## FAS1 domain-containing protein (CHLRE_09g394200v5) in Chlamydomonas reinhardtii

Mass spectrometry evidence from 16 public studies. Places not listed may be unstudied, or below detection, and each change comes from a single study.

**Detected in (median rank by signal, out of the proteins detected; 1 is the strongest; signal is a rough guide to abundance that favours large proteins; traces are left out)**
* cultured cells [rank 210 of 2400 (12 studies, middle half 110 to 560)]

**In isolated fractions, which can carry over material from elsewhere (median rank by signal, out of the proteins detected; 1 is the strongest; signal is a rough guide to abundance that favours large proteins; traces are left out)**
* cultured cells, extracellular vesicles [rank 11 of 1400 (1 study)]
* cultured cells, membranes [rank 32 of 1800 (1 study)]
* cultured cells, thylakoids [rank 42 of 2200 (1 study)]
* cultured cells, cilia [rank 120 of 820 (1 study)]

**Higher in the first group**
* Chlamydomonas reinhardtii CC-4349 cells grown photoautotrophically | very low CO2 (24 h) vs high CO2, in wild type | 2.7-fold (n=6)